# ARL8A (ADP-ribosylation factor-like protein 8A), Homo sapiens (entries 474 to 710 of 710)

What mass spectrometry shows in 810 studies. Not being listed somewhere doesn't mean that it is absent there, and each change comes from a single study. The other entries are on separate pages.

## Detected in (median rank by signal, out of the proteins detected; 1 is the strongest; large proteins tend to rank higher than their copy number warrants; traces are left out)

- SW1990 cells  rank 4400 of 7000 (1 study)
- RC-K8 cells  rank 4600 of 7800 (1 study)
- MCF7 and T47D cells  rank 4500 of 7400 (1 study)
- kidney tubular epithelial cells  rank 5000 of 9200 (1 study)
- U1 cells (Homo sapiens with Human immunodeficiency virus 1)  rank 4200 of 6400 (1 study)
- U937 cells  rank 4200 of 6400 (3 studies, 2100 to 4600)
- Calu-3 cells (Homo sapiens with Severe acute respiratory syndrome coronavirus 2)  rank 4500 of 7400 (3 studies, 2500 to 5100)
- LS180 cells  rank 5600 of 11000 (1 study)
- OCI-AML2 cells  rank 4200 of 6100 (1 study)
- SK-MEL-28 cells  rank 5600 of 11000 (1 study)
- A549-ACE2 cells (Homo sapiens with Severe acute respiratory syndrome coronavirus 2)  rank 4300 of 6300 (1 study)
- HT-1080 cells  rank 4900 of 8200 (3 studies, 2600 to 5700)
- ovarian clear cell carcinoma cells  rank 4200 of 6100 (1 study)
- embryonic stem cells  rank 4800 of 8000 (2 studies, 4300 to 5300)
- A549-ACE2 cells  rank 4300 of 6300 (1 study)
- K029A cells  rank 4300 of 6300 (1 study)
- HFFF-TERT fibroblasts (Homo sapiens with Human betaherpesvirus 5)  rank 4600 of 7000 (2 studies, 3800 to 5400)
- OECM-1 cells  rank 4500 of 6700 (1 study)
- KBM-7 cells  rank 4900 of 7500 (1 study)
- pericytes (Homo sapiens with Severe acute respiratory syndrome coronavirus 2)  rank 4500 of 6500 (1 study)
- NALM-6 cells  rank 5100 of 8100 (1 study)
- NCI-H1568 cells  rank 4900 of 7200 (1 study)
- BLM cells  rank 5100 of 7700 (1 study)
- osteosarcoma cells  rank 4900 of 7100 (1 study)
- 1321N1 cells  rank 6600 of 11000 (1 study)
- SNU-C5 cells (Homo sapiens with Escherichia coli)  rank 6200 of 9100 (1 study)

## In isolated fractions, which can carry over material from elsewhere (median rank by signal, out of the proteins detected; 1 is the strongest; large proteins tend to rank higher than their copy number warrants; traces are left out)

- K562 cells, lysosomes  rank 9 of 3700 (1 study)
- HEK293T cells, lysosomes  rank 59 of 2700 (1 study)
- K562 cells, lysosomal insoluble fraction  rank 160 of 3600 (1 study)
- A549 cells, late endosomes (Homo sapiens with Influenza A virus)  rank 310 of 7200 (1 study)
- SHEP21N cells, membranes  rank 230 of 3200 (1 study)
- NB-EBC1 cells, plasma membrane  rank 310 of 5000 (1 study)
- brain white matter, myelin  rank 310 of 4600 (1 study)
- ARPE-19 cells, late endosomes  rank 230 of 2400 (1 study)
- retinal pigment epithelium, mitochondria-enriched fraction  rank 310 of 4100 (1 study)
- fetal cortex cerebroids, insoluble extracellular matrix fraction  rank 260 of 2500 (1 study)
- SK-N-AS cells, plasma membrane  rank 350 of 4400 (1 study)
- iPSC-derived astrocytes, extracellular vesicles  rank 330 of 2700 (1 study)
- HEK293T cells, mitochondria  rank 370 of 2900 (1 study)
- U2OS cells, mitochondria-enriched membranes  rank 480 of 3900 (1 study)
- fetal cortex cerebroids, soluble ECM fraction  rank 420 of 2800 (1 study)
- NBL-S cells, plasma membrane  rank 630 of 4800 (1 study)
- A549 cells, early endosomes (Homo sapiens with Influenza A virus)  rank 810 of 7400 (1 study)
- SK-N-BE(2)-C cells, plasma membrane  rank 670 of 4900 (1 study)
- HEK293 cells, mitochondria  rank 790 of 6900 (3 studies, 640 to 1400)
- HAP1 cells, mitochondria  rank 500 of 2700 (1 study)
- SH-SY5Y cells, plasma membrane  rank 660 of 4600 (1 study)
- ARPE-19 cells, early endosomes  rank 510 of 2600 (1 study)
- NGP cells, plasma membrane  rank 770 of 5500 (1 study)
- white matter, extracellular vesicles  rank 630 of 3500 (1 study)
- MDA-MB-231 cells, membranes  rank 710 of 4300 (1 study)
- MCF7 cells, membrane and organelle fraction  rank 480 of 1800 (1 study)
- K562 cells, mitochondria insoluble fraction  rank 590 of 2700 (1 study)
- lung, extracellular vesicles  rank 490 of 1800 (1 study)
- vascular smooth muscle cells, extracellular vesicles  rank 720 of 3900 (1 study)
- NLF cells, plasma membrane  rank 780 of 4300 (1 study)
- induced pluripotent stem cells, mitochondria-enriched membranes  rank 700 of 3300 (1 study)
- umbilical vein endothelial cells, mitochondria  rank 660 of 2900 (1 study)
- Kelly cells, plasma membrane  rank 710 of 3400 (1 study)
- spinal cord, synaptoneurosomes  rank 960 of 5500 (1 study)
- lung adenocarcinoma cell lines, membranes  rank 620 of 2200 (1 study)
- MRC-5 cells, membranes  rank 730 of 2800 (1 study)
- IMR-5 cells, plasma membrane  rank 950 of 4500 (1 study)
- rhabdomyosarcoma cells, membranes  rank 960 of 4500 (1 study)
- engineered vascular tissue, ECM-enriched extract (guanidine)  rank 1400 of 7800 (1 study)
- iPSC-derived astrocytes, culture medium  rank 870 of 3100 (1 study)
- NCCIT cells, membranes  rank 910 of 3400 (1 study)
- myoblasts, membranes  rank 860 of 3000 (1 study)
- U2OS cells, mitochondrial membranes  rank 990 of 3600 (1 study)
- HEK293F cells, microsomes  rank 980 of 3500 (1 study)
- neuroblastoma xenograft, plasma membrane  rank 1100 of 4400 (1 study)
- cerebral cortex, synaptoneurosomes  rank 1300 of 5400 (1 study)
- IMR-90 cells, insoluble fraction  rank 1600 of 7300 (1 study)
- engineered vascular tissue, soluble extract  rank 1700 of 8100 (1 study)
- cerebral cortex, microvessels  rank 1600 of 6100 (1 study)
- angular gyrus, sarkosyl-insoluble fraction  rank 2200 of 7500 (1 study)

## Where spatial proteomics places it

- Golgi apparatus, including endosome and lysosome  HCC827 cells, MCF7 cells, NCI-H322 cells, U251 cells
- lysosome  MRC-5 cells, fibroblasts, HEK293 cells
- endoplasmic reticulum (UniProt gives late endosome membrane and lysosome)  MRC-5 cells, fibroblasts

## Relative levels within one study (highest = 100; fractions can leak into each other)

- biliary tract cancer cell lines 100, autonomic ganglia cancer cell lines 97, central nervous system cancer cell lines 80, prostate cancer cell lines 78, down to bone cancer cell lines 38
- HCC1187 cells 100, HCC70 cells 74, LCC2 cells 74, MCF7 cells 74, down to HCC1937 cells 52
- HCC2157 cells 100, HCC1599 cells 96, SUM185PE cells 88, MDA-MB-453 cells 69, down to HCC1937 cells 50
- foreskin fibroblasts 100, embryoid bodies 43, induced pluripotent stem cells 34
- foreskin fibroblasts 100, embryoid bodies 60, embryonic stem cells 53
- COG-LL-355h cells 100, COG-LL-394h cells 92, TALL-104 cells 87, COG-LL-402h cells 86, down to P12-ICHIKAWA cells 35
- COR-L24 cells 100, TT cells 79, SU.86.86 cells 38, KYSE-270 cells 20
- foreskin fibroblasts 100, 2102Ep cells 27, embryonic stem cells 19
- fractions of trophectoderm stem cells: extracellular vesicles 100, nanovesicles 87, whole 46
- adipocytes 100, white adipose tissue 48, stromal vascular fraction 47
- SNU-182 cells 100, PLC/PRF/5 cells 70, HuH-6 cells 60, HuH-1 cells 48, down to HLE cells 24
- PANC-1 cells 100, AsPC-1 cells 67, MIA PaCa-2 cells 61, HPAC cells 59, down to Panc 10.05 cells 28
- SNU-182 cells 100, PLC/PRF/5 cells 70, Huh-6 cells 60, HuH-1 cells 49, down to HLE cells 24
- astrocytes 100, GIN31 cells 51, GIN8 cells 49
- GIN8 cells membranes 100, GIN31 cells membranes 85, astrocytes membranes 59, GIN28 cells membranes 20
- fractions of MDA-MB-231 cells: small extracellular vesicles 100, blebbisomes 38, motile vesicles 36, large extracellular vesicles 25

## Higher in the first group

- term vs second trimester gestation — extracellular vesicles isolated from human amniotic fluid — 2.3x (n=6)
- osteogenic induction for 14 days vs growth medium (day 0), mock control cells — human ASC/TERT1 adipose-derived mesenchymal stem cells carrying an empty vector — 1.8x (n=3)
- day 43 vs day 0 of differentiation — human cerebral organoids derived from stem cells — 1.3x (n=4)
- day 70 vs day 0 of differentiation — human cerebral organoids derived from stem cells — 2x (n=4)
- day 120 vs day 0 of differentiation — human cerebral organoids derived from stem cells — 2.1x (n=4)
- 96 h after BCR stimulation vs before stimulation — primary chronic lymphocytic leukemia B cells from peripheral blood of patients, cultured ex vivo — 1.7x (n=6)
- cortical organoids (IDMA medium) vs undifferentiated iPSCs — 10-week cortical organoids differentiated from human induced pluripotent stem cells vs human induced pluripotent stem cells (UCLiOO017-A-1 line) — 20x (n=3)
- cortical organoids (BrainPhys medium) vs undifferentiated iPSCs — 10-week cortical organoids differentiated from human induced pluripotent stem cells vs human induced pluripotent stem cells (UCLiOO017-A-1 line) — 7.1x (n=3)
- conversion into adipocyte-like cells vs non-converted fibroblasts — normal human dermal fibroblasts cultured in vitro — 1.9x (n=6)
- 14 days of differentiation (PBS) vs undifferentiated — human neural stem cells differentiated in culture for 14 days vs human neural stem cells in culture — 2.5x (n=3)
- 120 days of differentiation vs undifferentiated stem cells — human neocortex-derived neuroepithelial stem cell cultures — 3.9x (n=2)
- neoplastic parenchyma vs histologically healthy acinar parenchyma — microdissected parenchymal regions of pancreas from pancreatic ductal adenocarcinoma patients — 1.7x (n=9)
- gefitinib-resistant HCC827/GR vs parental HCC827 — human HCC827 lung adenocarcinoma cells — 6.7x (n=3)
- ATP5F1B knockout vs wild type — human HEK293 cells — 1.6x (n=3)
- hypoxia (1% O2, 1 week) vs normoxia (21% O2) — human HEK293 wild-type cells — 1.5x (n=3)
- day 12 of hepatogenic differentiation vs day 0 undifferentiated — human induced pluripotent stem cells undergoing hepatogenic differentiation — 1.9x (n=4)
- day 20 of HC3X differentiation vs day 0 undifferentiated — human induced pluripotent stem cells undergoing hepatogenic differentiation — 1.5x (n=4)
- HNF4A DNA-binding domain deletion vs wild type, at day 9 — hepatic progenitor cells (day 9 of differentiation) derived from human embryonic stem cells — 2x (n=4)
- PHD2 and GSTP1 double knockout vs control — human HT29 colorectal cancer cells — 1.7x (n=3)
- serum starvation (0.01% FBS, 1 day) vs complete medium — proliferative early-passage human IMR90 lung fibroblasts — 1.6x (n=3)
- hydrogen peroxide (2 h, lysed 24 h later) vs untreated — proliferative early-passage human IMR90 lung fibroblasts — 1.8x (n=3)
- induced hepatocytes vs iPSCs, both control — induced hepatocytes differentiated from human iPSCs in culture vs human induced pluripotent stem cells — 2.4x (n=5)
- Ngn2-induced neurons (18 days) vs hiPSCs — human hiPSC-derived Ngn2-induced neurons vs human hiPSCs — 8.2x (n=2)
- day 6 vs day 0 of neuronal differentiation — H9 human embryonic stem cells differentiating into induced neurons by NGN2 induction — 1.3x (n=2)
- day 8 vs day 0 of neuronal differentiation — H9 human embryonic stem cells differentiating into induced neurons by NGN2 induction — 1.9x (n=2)
- day 10 vs day 0 of neuronal differentiation — H9 human embryonic stem cells differentiating into induced neurons by NGN2 induction — 2.3x (n=2)
- day 12 vs day 0 of neuronal differentiation — H9 human embryonic stem cells differentiating into induced neurons by NGN2 induction — 1.9x (n=2)
- 9 days of differentiation vs undifferentiated iPSCs — human iPSC-derived NGN2-induced glial-free excitatory neurons (igNeurons) differentiated from iPSCs — 3x (n=3)
- day 40 neurons vs undifferentiated iPSCs — human iPSC-derived NGN2-induced glial-free excitatory neurons (igNeurons) differentiated from iPSCs — 6.1x (n=3)
- day 7 of neuronal induction vs undifferentiated iPSCs — human iPSC-derived cells carrying doxycycline-inducible NGN2, cultured feeder-free — 4.2x (n=3)
- day 14 of neuronal induction vs undifferentiated iPSCs — human iPSC-derived cells carrying doxycycline-inducible NGN2, cultured feeder-free — 5.4x (n=3)
- day 60 vs day 5 of maturation, cTnC D65A mutant — human iPSC-derived cardiomyocytes — 1.7x (n=3)
- day 17 of differentiation vs day 0 — human induced pluripotent stem cells differentiated into keratinocytes in culture — 3.2x (n=5)
- day 3 of neuronal differentiation vs undifferentiated iPSCs — human KOLF2.1J iPSCs differentiated into neurons in culture — 1.9x (n=5)
- day 7 of neuronal differentiation vs undifferentiated iPSCs — human KOLF2.1J iPSCs differentiated into neurons in culture — 4x (n=5)
- day 10 of neuronal differentiation vs undifferentiated iPSCs — human KOLF2.1J iPSCs differentiated into neurons in culture — 6.6x (n=5)
- day 14 of neuronal differentiation vs undifferentiated iPSCs — human KOLF2.1J iPSCs differentiated into neurons in culture — 9.5x (n=5); this study has 2 more such comparisons
- day 1 vs day 0 of doxycycline-induced NGN3 differentiation — human NGN3-inducible iPSC-derived neurons (NGN3m line) differentiated in culture — 2x (n=3)
- day 3 vs day 0 of doxycycline-induced NGN3 differentiation — human NGN3-inducible iPSC-derived neurons (NGN3m line) differentiated in culture — 2.7x (n=3)
- day 5 vs day 0 of doxycycline-induced NGN3 differentiation — human NGN3-inducible iPSC-derived neurons (NGN3m line) differentiated in culture — 7.7x (n=3)
- day 5 vs day 3 of doxycycline-induced NGN3 differentiation — human NGN3-inducible iPSC-derived neurons (NGN3m line) differentiated in culture — 2.8x (n=3)
- day 4 of differentiation vs day 0 iPSCs — human Ff-I01 iPSCs differentiated into hepatocyte-like cells in 2D culture — 2.1x (n=2)
- day 7 of differentiation vs day 0 iPSCs — human Ff-I01 iPSCs differentiated into hepatocyte-like cells in 2D culture — 3.3x (n=3)
- day 9 of differentiation vs day 0 iPSCs — human Ff-I01 iPSCs differentiated into hepatocyte-like cells in 2D culture — 2.7x (n=3)
- day 11 of differentiation vs day 0 iPSCs — human Ff-I01 iPSCs differentiated into hepatocyte-like cells in 2D culture — 2.5x (n=3); this study has 3 more such comparisons
- pitavastatin (24 h) vs DMSO, in LacZ-expressing cells — chronically BRAF-inhibitor adapted human K029A melanoma cells — 1.3x (n=3)
- imatinib-resistant ImR vs parental K562, both drug-free — human K562 chronic myeloid leukemia cells and their imatinib-resistant derivative ImR — 1.5x (n=4)
- 10 nM R1881 vs ethanol vehicle — human LNCaP cells grown in charcoal-stripped serum medium — 1.7x (n=3)
- day 15 of differentiation vs day 0, wild type — human LUHMES cells differentiated towards neurons in culture — quantified only in WT day 15 (n=3)
- M1 macrophages vs monocytes — monocyte-derived myeloid cells from healthy human blood donors vs monocytes from healthy human blood donors — 1.9x (n=3)
- M2 macrophages vs monocytes — monocyte-derived myeloid cells from healthy human blood donors vs monocytes from healthy human blood donors — 1.9x (n=3)
- TGF-β1 (10 days) vs untreated — human MCF10A cells — 1.4x (n=2)
- tamoxifen-resistant (TAMR) cells with 4-hydroxytamoxifen vs parental cells in normal medium — human MCF7 breast cancer cells — 1.6x (n=3)
- CD44 siRNA knockdown vs control — human MDA-MB-231 breast cancer cells — 1.3x (n=3)
- palbociclib (7 days) vs DMSO, in serum-containing medium — human MDA-MB-231 breast cancer cells — 3x (n=2)
- palbociclib (7 days) vs DMSO, serum-free medium for the last 24 h — human MDA-MB-231 breast cancer cells — 2.4x (n=3)
- radioresistant vs parental (radiosensitive) — human MDA-MB-231 triple-negative breast cancer cells — 2.8x (n=3)
- formalin-fixed paraffin-embedded vs fresh frozen preservation — WHO grade I meningioma tumour tissue from patients — 1.5x (n=8)
- crenolanib plus HPI-1 combination vs DMSO control — human MOLM-14 acute myeloid leukemia cells — 1.3x (n=3)
- differentiation time point 10 vs time point 1 — human iPSC-derived patterned motor neurons — 4.4x (n=2)
- day 10 vs day 1 of differentiation, without IGF1 — primary human myotubes differentiated in culture from skeletal muscle myoblasts in serum-free medium — 1.9x (n=4)
- day 10 vs day 1 of differentiation, with IGF1 — primary human myotubes differentiated in culture from skeletal muscle myoblasts in serum-free medium — 1.7x (n=4)
- SETDB1 knockdown vs control siRNA, both with TGFb1 — conditioned medium of immortalized Duchenne muscular dystrophy human myotubes — quantified only in siSETDB1 + TGFb (n=3)
- pancreatic ductal adenocarcinoma vs normal — formalin-fixed paraffin-embedded pancreas tissue from people — 1.6x (n=9)
- day 3 vs day 0 of neuronal induction, 2D culture — human ReNcell neural stem cells differentiated into neurons — 1.9x (n=2)
- day 8 vs day 0 of neuronal induction, 2D culture — human ReNcell neural stem cells differentiated into neurons — 2.4x (n=2)
- day 18 vs day 0 of neuronal induction, 2D culture — human ReNcell neural stem cells differentiated into neurons — 2.6x (n=2)
- day 8 vs day 0 of neuronal induction, 3D culture — human ReNcell neural stem cells differentiated into neurons — 2x (n=2)
- day 18 vs day 0 of neuronal induction, 3D culture — human ReNcell neural stem cells differentiated into neurons — 2.5x (n=2)
- differentiated vs undifferentiated, wild type — human SH-SY5Y neuroblastoma cells — 2.4x (n=3)
- retinoic acid in 10% FBS for 6 days vs undifferentiated — human SH-SY5Y neuroblastoma cells — 2.6x (n=3)
- retinoic acid then retinoic acid plus TPA in 10% FBS for 6 days vs undifferentiated — human SH-SY5Y neuroblastoma cells — 2.3x (n=3)
- retinoic acid in 3% FBS for 6 days vs undifferentiated — human SH-SY5Y neuroblastoma cells — 2.9x (n=3)
- retinoic acid then retinoic acid plus TPA in 3% FBS for 6 days vs undifferentiated — human SH-SY5Y neuroblastoma cells — 1.9x (n=3)
- differentiation for 10 days vs undifferentiated, wild type — human SH-SY5Y neuroblastoma cells — 1.9x (n=3)
- 2 days after wounding vs 1 day after wounding — full-thickness skin biopsies from leg wounds of healthy older adults — 1.7x (n=14)
- periprosthetic joint infection vs non-infectious arthroplasty failure — sonicate fluid from arthroplasty components removed at revision surgery from people — 2.5x (n=24)
- hypoxia vs normoxia, both at pH 6.4 — human SW1222 colorectal cancer cells — 1.9x (n=3)
- acidic pH 6.4 vs pH 7.4, both in hypoxia — human SW1222 colorectal cancer cells — 1.8x (n=3)
- PMA-differentiated M0 macrophages vs undifferentiated THP-1 monocytes — PMA-differentiated human THP-1 macrophages vs human THP-1 cells — 3x (n=3)
- prostratin vs untreated — human U1 promonocytic cells latently infected with HIV-1 — 1.3x (n=3)
- DON vs untreated — human U1 promonocytic cells latently infected with HIV-1 — 1.3x (n=3)
- TA shRNA knockdown vs wild type (10 days) — human WaGa Merkel cell carcinoma cells — 1.6x (n=3)
- aging vs control — human WI-38 fibroblast cells — 2.2x

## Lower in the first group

- SARS-CoV-2 infection vs mock — primary human brain astrocytes cultured from healthy cortical tissue — 1.4x (n=3)
- HIV-1 and SARS-CoV-2 co-infection vs mock — primary human brain astrocytes cultured from healthy cortical tissue — 1.3x (n=3)
- EBV infection (2 days) vs uninfected — primary B cells isolated from human peripheral blood and cultured — 1.3x (n=3)
- EBV infection (4 days) vs uninfected — primary B cells isolated from human peripheral blood and cultured — 2.8x (n=3)
- EBV infection (7 days) vs uninfected — primary B cells isolated from human peripheral blood and cultured — 3.4x (n=3)
- EBV infection (14 days) vs uninfected — primary B cells isolated from human peripheral blood and cultured — 3.4x (n=3)
- EBV infection (28 days) vs uninfected — primary B cells isolated from human peripheral blood and cultured — 2.6x (n=3)
- HA-tagged Orf9b expression vs mock, in wild-type cells — human HEK293 cells grown on galactose medium — quantified only in WT mock (n=4)
- NDUFS2 knockout vs wild type — human HEK293T cells — quantified only in wild type (n=3)
- LYSET knockout vs wild type — lysosomes purified from human HEK293T cells — 2.4x (n=3)
- iPSC 201B7 vs parental dermal fibroblasts — human induced pluripotent stem cells 201B7 vs human dermal fibroblasts HDF1388 in culture — 2.5x (n=3)
- passage 0 vs day 17 of differentiation — human induced pluripotent stem cells differentiated into keratinocytes in culture — 2.2x (n=5)
- ATP6V1E1 knockdown vs non-targeting control — lysosomes isolated by Lyso-IP from human K562 CRISPRi cells (total lysosomal extract) — 1.8x (n=3)
- PC3 prostate cancer cells vs benign RWPE-1 cells, both in MEM — human PC3 prostate cancer cells vs human RWPE-1 benign prostate epithelial cells — 2x (n=3)
- 12 h after enzymatic dissociation vs undissociated monolayer — human induced pluripotent stem cell-derived retinal pigment epithelium monolayers — 1.3x (n=3)
- 48 h after enzymatic dissociation vs undissociated monolayer — human induced pluripotent stem cell-derived retinal pigment epithelium monolayers — 1.8x (n=3)
- palbociclib alone (enlarged) vs palbociclib plus Torin1 for 6 days — human RPE1 cells arrested in G1 with palbociclib — 1.8x (n=3)

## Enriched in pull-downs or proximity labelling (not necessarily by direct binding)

- FLAG-PLIN5 pull-down vs FLAG-β-Gal pull-down — anti-FLAG pull-downs from human AC16 cardiomyocytes — quantified only in PLIN5 wt IP (n=3)
- FLAG-PLIN5(Δ461-463) pull-down vs FLAG-β-Gal pull-down — anti-FLAG pull-downs from human AC16 cardiomyocytes — quantified only in PLIN5 Δ461-463 IP (n=3)
- NDUFA9 pull-down vs mitochondrial-targeted control, empty vector, DMSO — streptavidin pull-downs of mitochondrial fractions from human cultured cells expressing TurboID (BF) fusions — 4.6x (n=3)
- ATP5A pull-down vs mitochondrial-targeted control, empty vector, DMSO — streptavidin pull-downs of mitochondrial fractions from human cultured cells expressing TurboID (BF) fusions — 3.7x (n=3)
- HA lysosome IP vs FLAG control IP, both mepazine-treated — lysosome immunoprecipitates (LysoIP, HA-tagged) from patient-derived glioblastoma stem-like cells vs FLAG-tag control immunoprecipitates from patient-derived glioblastoma stem-like cells — 17x (n=4)
- RIPK2-miniTurbo pull-down vs GFP-miniTurbo, both DMSO — streptavidin pull-downs of miniTurbo proximity labelling in human Flp-In T-REx 293 cells — 2.2x (n=3)
- TMEM192-3xHA vs TMEM192-2xFLAG IP, in parental cells — lysosome immunoprecipitations from human 293T cells expressing tagged TMEM192 — 20x (n=4)
- TMEM192-3xHA vs TMEM192-2xFLAG IP, in TECPR2 mutant cells — lysosome immunoprecipitations from human 293T cells expressing tagged TMEM192 — 10x (n=4)
- lysosomal APEX2 (LAMP1) vs cytosolic APEX2 (NES) — streptavidin pull-downs of APEX2-biotinylated proteins from human HEK293T cells — 30x (n=3)
- late endosome/lysosome APEX2 (LAMTOR1) vs cytosolic APEX2 (NES) — streptavidin pull-downs of APEX2-biotinylated proteins from human HEK293T cells — 12x (n=3)
- TurboID::SQSTM1 pull-down vs TurboID alone — streptavidin pull-downs of biotinylated proteins from human HEK-293T cells transduced with lentiviral constructs — 3.5x (n=4)
- Flag-p62 pull-down vs empty vector pull-down — anti-Flag pull-downs from human HEK293T cells — 6.2x (n=3)
- galectin-9 IP vs isotype IgG IP — anti-galectin-9 immunoprecipitates from human monocyte-derived dendritic cells vs anti-IgG isotype control immunoprecipitates from human monocyte-derived dendritic cells — quantified only in Gal9 IP (n=3)
- 3D spheres enriched for cancer stem cells vs adherent 2D culture — primary high-grade serous ovarian cancer cells derived from patient ascites and cultured ex vivo — 1.9x (n=10)
- HA-Ub-PA probe pull-down vs no-probe control — anti-HA pull-downs from human SH-SY5Y neuroblastoma cell lysates — 3x (n=2)
- GFP-VPS4a pull-down vs GFP control pull-down — anti-GFP pull-downs from human U2OS cells — 3.1x (n=3)

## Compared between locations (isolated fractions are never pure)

- embryonal carcinoma cells vs foreskin fibroblasts — Homo sapiens — 3.5x lower (n=3)
- late vs early endosomes, infected without amphotericin B — Homo sapiens A549 cells — 3.7x higher (n=3)
- primary adipocytes vs stromal vascular fraction — Homo sapiens — 1.9x higher (n=7)
- immune-enriched vs tumor-enriched cellular neighborhood — archival FFPE triple-negative breast cancer tissue, laser-microdissected cellular neighborhoods — 1.6x higher (n=4)
- membrane/organelle fraction vs cytosol, resting cells — Homo sapiens CD4+ T cells — 2.2x higher (n=3)
- CD8+ T cells vs B cells — Homo sapiens — 2.3x lower (n=4)
- cortical plate vs ventricular zone — microdissected layers of human developing neocortex — 3.2x higher (n=4, technical repeats)
- nucleus vs cytoplasm in mock-infected cells — Homo sapiens cultured cells — quantified only in mock cytoplasm (n=4)
- cultured fibroblasts vs cultured keratinocytes — Homo sapiens — 2.5x lower (n=5)
- embryonic stem cells vs foreskin fibroblasts — Homo sapiens — 5.1x lower (n=3)
- fibroblasts vs iPSCs — Homo sapiens — 2.9x higher (n=3)
- foreskin fibroblasts vs H9 embryonic stem cells — Homo sapiens — 1.9x higher (n=3)
- foreskin fibroblasts vs HS980 embryonic stem cells — Homo sapiens — 1.6x higher (n=3)
- microsomes vs cell lysate — human HEK293T cells expressing cleavable epitope-tagged REEP5 — 1.4x higher (n=3)
- HLE cells vs PH5CH hepatocytes — Homo sapiens — 1.7x lower (n=3)
- MCF-7 vs HEK293 cells — Homo sapiens — 1.5x higher (n=3)
- MoVes vs small EVs — extracellular vesicles from human MDA-MB-231 breast cancer cells — 2.6x lower (n=3)
- monocytes vs CD8+ T cells — Homo sapiens — 2.7x higher (n=4)
- hSYN1::dTomato+ neurons vs SOX2::EGFP+ progenitors at day 40 — Homo sapiens — 1.6x higher (n=3)
- hSYN1::dTomato+ neurons vs SOX2::EGFP+ progenitors at day 60 — Homo sapiens — 1.8x higher (n=3)
- hSYN1::dTomato+ neurons vs SOX2::EGFP+ progenitors at day 90 — Homo sapiens — 1.8x higher (n=3)
- hSYN1::dTomato+ neurons vs SOX2::EGFP+ progenitors at day 120 — Homo sapiens — 1.6x higher (n=3)
- RKO cells vs iPSCs — Homo sapiens — 1.7x higher (n=3)
- extracellular vesicles vs whole cell lysate — Homo sapiens trophectoderm stem cells — 2.3x higher (n=6)

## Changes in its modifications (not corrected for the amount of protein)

- K141 ubiquitylation (GlyGly on lysine) (Q96BM9): atrial fibrillation vs sinus rhythm — left atrial appendage tissue of patients undergoing cardiac valve surgery — 2.5x higher (n=3)